Os01g0767100 – Os01g0767100 protein, Oryza sativa

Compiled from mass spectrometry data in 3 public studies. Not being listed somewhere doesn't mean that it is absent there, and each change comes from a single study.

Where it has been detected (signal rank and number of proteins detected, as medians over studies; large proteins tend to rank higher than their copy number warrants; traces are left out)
- seed | no. 860 of 6000 (1 study)
- seedling | no. 1700 of 4200 (1 study)
- leaf | no. 2300 of 7000 (2 studies, 2000 to 2500)

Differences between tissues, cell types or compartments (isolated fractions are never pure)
- seed vs leaf — Oryza sativa — 3.4x higher (n=3)